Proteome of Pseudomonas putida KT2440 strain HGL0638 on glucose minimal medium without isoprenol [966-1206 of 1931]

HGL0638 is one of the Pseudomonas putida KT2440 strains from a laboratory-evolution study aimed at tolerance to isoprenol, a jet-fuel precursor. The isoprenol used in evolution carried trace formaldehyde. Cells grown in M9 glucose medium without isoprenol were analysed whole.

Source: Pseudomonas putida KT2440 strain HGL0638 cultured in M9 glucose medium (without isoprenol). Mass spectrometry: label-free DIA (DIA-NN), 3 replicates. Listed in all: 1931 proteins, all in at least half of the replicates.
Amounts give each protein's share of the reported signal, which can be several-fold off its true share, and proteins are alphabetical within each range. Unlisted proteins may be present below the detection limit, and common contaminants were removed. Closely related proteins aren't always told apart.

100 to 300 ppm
aldA (Aldehyde dehydrogenase); betA (Oxygen-dependent choline dehydrogenase); ccoN-I (cytochrome-c oxidase); csdA (Probable cysteine desulfurase); cspA-I (Major cold shock protein); cstA; degS (Quality control serine endoprotease DegS); fliA (RNA polymerase sigma factor FliA); fumC (Fumarate hydratase class II); gatC (Aspartyl/glutamyl-tRNA(Asn/Gln) amidotransferase subunit C); gcvT (Aminomethyltransferase); glgP (Alpha-1,4 glucan phosphorylase); hflX (GTPase HflX); iscX (Donor of Fe2+ and regulator of cysteine desulfurase activity); ispA (Farnesyl diphosphate synthase); kdsA1 (2-dehydro-3-deoxyphosphooctonate aldolase 1); maf-2 (7-methyl-GTP pyrophosphatase); metN1 (Methionine import ATP-binding protein MetN 1); metW (Methionine biosynthesis protein MetW); mlaD (Phospholipid ABC transporter binding protein).
mmsB (3-hydroxyisobutyrate dehydrogenase); mscL (Large-conductance mechanosensitive channel); nudC (NAD-capped RNA hydrolase NudC); pcaD (3-oxoadipate enol-lactonase 2); pdxH (Pyridoxine/pyridoxamine 5'-phosphate oxidase); plsB (Glycerol-3-phosphate acyltransferase); ppc (Phosphoenolpyruvate carboxylase); PP_0020 (Uncharacterized protein); PP_0088 (Luciferase-like monooxygenase); PP_0165 (GGDEF domain protein); PP_0318 (DUF904 domain-containing protein); PP_0335 (Glutathione S-transferase family protein); PP_0949 (Nucleotide-binding protein PP_0949); PP_1348 (8-oxo-dGTP diphosphatase); PP_1372 (AAA+ ATPase domain-containing protein); PP_1488 (Methyl-accepting chemotaxis transducer); PP_1646 (Thioredoxin); PP_2081 (Putative phosphoenolpyruvate synthase regulatory protein); PP_2138 (DUF1653 domain-containing protein); PP_2140 (PasA protein).
PP_2144 (Transcriptional regulator, TetR family); PP_2166 (Anti-anti-sigma factor); PP_2233 (Hydrolase, isochorismatase family); PP_2449 (SPOR domain-containing protein); PP_2462 (Lipoprotein); PP_2474 (Glutathione S-transferase family protein); PP_2669 (Outer membrane protein); PP_3644 (Monooxygenase subunit); PP_3806 (Hydrolase, isochorismatase family); PP_4539 (Transcriptional regulator, LysR family); PP_4583 (Peptidase); PP_4594 (Cystathionine gamma-synthase); PP_4642 (Cyclic diguanosine monophosphate-binding protein); PP_4910 (Histidine kinase); PP_5156 (DUF4399 domain-containing protein); PP_5331 (Long-chain acyl-CoA thioester hydrolase); PP_5332 (Putative glucose-6-phosphate 1-epimerase); PP_5393 (Metal-binding chaperone); priA (Replication restart protein PriA); prmB (Ribosomal protein uL3 glutamine methyltransferase).
puuB (Gamma-glutamylputrescine oxidase); rlmE (Ribosomal RNA large subunit methyltransferase E); rsmA (Ribosomal RNA small subunit methyltransferase A); sad-I (NAD+-dependent succinate semialdehyde dehydrogenase); slyD (Peptidyl-prolyl cis-trans isomerase); sohB (Inner membrane peptidase); spuC-II (Polyamine:pyruvate transaminase); sspB (ClpXP protease specificity-enhancing factor); surE (5'-nucleotidase SurE); thyA (Thymidylate synthase); wrbA; ycgM (Isomerase/hydrolase); ydcP (Peptidase); yejA (Microcin C transporter-periplasmic binding protein).

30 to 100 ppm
acnA; anmK (Anhydro-N-acetylmuramic acid kinase); argE (Acetylornithine deacetylase); aroE (Shikimate dehydrogenase (NADP(+))); aroK (Shikimate kinase); aroQ1 (3-dehydroquinate dehydratase 1); bglX (Periplasmic beta-glucosidase); bioD (ATP-dependent dethiobiotin synthetase BioD); bkdR (Bkd operon transcriptional regulator); ccmE (Cytochrome c-type biogenesis protein CcmE); cmpX (Small-conductance mechanosensitive channel); cobO (Corrinoid adenosyltransferase); cumA (Multicopper oxidase); curA (NADPH-dependent curcumin/dihydrocurcumin reductase); dbpA (ATP-dependent RNA helicase, specific for 23S rRNA); dut (Deoxyuridine 5'-triphosphate nucleotidohydrolase); dxr (1-deoxy-D-xylulose 5-phosphate reductoisomerase); fadH (2,4-dienoyl-CoA reductase); fliG (Flagellar motor switch protein FliG); ftsE (Cell division ATP-binding protein FtsE); gacA; gcvH1 (Glycine cleavage system H protein 1); glnD (Bifunctional uridylyltransferase/uridylyl-removing enzyme).
gloB (Hydroxyacylglutathione hydrolase); glpK (Glycerol kinase); gltK (Glutamate/aspartate import permease protein GltK); gtsC (Mannose/glucose ABC transporter, permease protein); had ((S)-2-haloacid dehalogenase); hda (Regulator of DnaA that prevents premature reinitiation of DNA replication); hflD (High frequency lysogenization protein HflD homolog); hisF (Imidazole glycerol phosphate synthase subunit HisF); hyi (Hydroxypyruvate isomerase); iscA (Iron-binding protein IscA); iscR (DNA-binding transcriptional dual regulator 2Fe-2S cluster IscR); kguT (2-ketogluconate transporter, putative); lnt (Apolipoprotein N-acyltransferase); lpxB (Lipid-A-disaccharide synthase); lpxD (UDP-3-O-acylglucosamine N-acyltransferase); mcpA (Methyl-accepting chemotaxis protein McpA); metR-I (HTH-type transcriptional regulator MetR); metXS (Homoserine O-succinyltransferase); mexF (Efflux pump membrane transporter); mgtE (Magnesium transporter MgtE); minC (Probable septum site-determining protein MinC); mioC; motB (Flagellar motor rotation protein).
msbA (ATP-dependent lipid A-core flippase); msrC (Free methionine-(R)-sulfoxide reductase); murU (N-acetylmuramate alpha-1-phosphate uridylyltransferase); mutL (DNA mismatch repair protein MutL); nadA (Quinolinate synthase); nadK (NAD kinase); nfuA (Fe/S biogenesis protein NfuA); ntrC; nudJ (Phosphatase NudJ); nuoL (NADH-quinone oxidoreductase subunit L); ohr (Organic hydroperoxide resistance protein); opdC (Histidine-specific outer membrane porin D); orn (Oligoribonuclease); patD (Medium chain aldehyde dehydrogenase); pcaB (3-carboxy-cis,cis-muconate cycloisomerase); pcaJ (3-oxoadipate CoA-transferase subunit B); pdxB (Erythronate-4-phosphate dehydrogenase); phaA (Poly(3-hydroxyalkanoate) polymerase 1); phoU (Phosphate-specific transport system accessory protein PhoU); PP_0002 (Uncharacterized protein PP_0002); PP_0153 (YjiS-like domain-containing protein); PP_0182 (Uncharacterized protein); PP_0228 (serine O-acetyltransferase).
PP_0288 (Oxalate/formate antiporter); PP_0370 (3-methylmercaptopropionyl-CoA dehydrogenase); PP_0501 (NAD-dependent epimerase/dehydratase family protein); PP_0695 (Uncharacterized protein); PP_0742 (Renalase); PP_0804 (Protein secretion ABC efflux system, permease and ATP-binding protein); PP_0820 (GCN5-related N-acetyltransferase); PP_0859 (Omega-amidase YafV); PP_0886 (DUF541 domain-containing protein); PP_0919 (ATPase); PP_0925 (Acyl-CoA dehydrogenase); PP_1078 (ABC transporter, ATP-binding protein); PP_1121 (OmpA family protein); PP_1142 (DUF2288 domain-containing protein); PP_1153 (Lipoprotein); PP_1190 (DUF1456 family protein); PP_1289 (UPF0246 protein PP_1289); PP_1353 (Small-conductance mechanosensitive channel); PP_1406 (DUF4917 domain-containing protein); PP_1475 (CAIB/BAIF family protein); PP_1487 (Tellurite resistance TerB family protein); PP_1585 (Antidote protein); PP_1789 (phosphoglycolate phosphatase).
PP_1806 (Arabinose 5-phosphate isomerase); PP_1832 (Oxidase); PP_1901 (UPF0434 protein PP_1901); PP_1910 (Large ribosomal RNA subunit accumulation protein YceD); PP_1968 (TetR family transcriptional regulator); PP_1971 (DUF1285 domain-containing protein); PP_2053 (DUF3144 domain-containing protein); PP_2111 (Aerotaxis receptor); PP_2129 (MOSC domain-containing protein); PP_2130 (Soluble lytic transglycosylase); PP_2238 (Metallopeptidase); PP_2277 (Uncharacterized protein); PP_2331 (Inactive transglutaminase fused to 7 transmembrane helices); PP_2683 (histidine kinase); PP_3288 (Universal stress protein family); PP_3404 (AB hydrolase-1 domain-containing protein); PP_3504 (DUF1652 domain-containing protein); PP_3546 (histidine kinase); PP_3649 (Transcriptional regulator, GntR family); PP_3699 (Uncharacterized protein); PP_3765 (H-NS family protein MvaT); PP_3896 (Transcriptional regulator, Cro/CI family); PP_3925 (Aminoglycoside phosphotransferase domain-containing protein).
PP_3988 (ATP-binding protein); PP_4063 (Long-chain-fatty-acid-CoA ligase); PP_4277 (Transcriptional regulator, GntR family); PP_4293 (Nucleoside-specific outer membrane channel protein Tsx); PP_4313 (Peptidyl-prolyl cis-trans isomerase); PP_4316 (D-isomer specific 2-hydroxyacid dehydrogenase family protein); PP_4396 (Flagellar biosynthesis protein FlgN); PP_4482 (Transcriptional regulator, AraC family); PP_4819 (Zinc finger/thioredoxin putative domain-containing protein); PP_4943 (Glycosyl transferase); PP_5002 (Gamma-butyrobetaine hydroxylase-like N-terminal domain-containing protein); PP_5100 (dITP/XTP pyrophosphatase); PP_5114 (Ribosomal RNA small subunit methyltransferase D); PP_5154 (D-2-hydroxyglutarate dehydrogenase); PP_5229 (DUF484 family protein); PP_5273 (Oxidoreductase); PP_5305 (Epimerase/dehydratase-related protein); PP_5377 (Metal-binding protein); prmA (Ribosomal protein L11 methyltransferase); prmC (Release factor glutamine methyltransferase); psd (Phosphatidylserine decarboxylase proenzyme); pstS; pucM (5-hydroxyisourate hydrolase).
purN (Phosphoribosylglycinamide formyltransferase); radA (DNA repair protein RadA); rbsA; recN (DNA repair protein RecN); ribD (Riboflavin biosynthesis protein RibD); ribE (Riboflavin synthase); rimM (Ribosome maturation factor RimM); rnc (Ribonuclease 3); rnk (Regulator of nucleotide diphosphokinase); rnt (Ribonuclease T); rph (Ribonuclease PH); rsmC (Ribosomal RNA small subunit methyltransferase C); rubB; sbcD (Nuclease SbcCD subunit D); secF (Protein-export membrane protein SecF); ssuA (Putative aliphatic sulfonates-binding protein); thiD (hydroxymethylpyrimidine kinase); thiI (tRNA sulfurtransferase); thrB (Homoserine kinase); trpG; ttcA (tRNA-cytidine(32) 2-sulfurtransferase); ubiF; ubiK (Ubiquinone biosynthesis accessory factor UbiK).
waaF (lipopolysaccharide heptosyltransferase II); xdhB (Xanthine dehydrogenase subunit XdhB); yadG (ABC transporter-ATP binding subunit); yhfA (OsmC family protein); yihS (Aldose-ketose isomerase); zwf (Glucose-6-phosphate 1-dehydrogenase).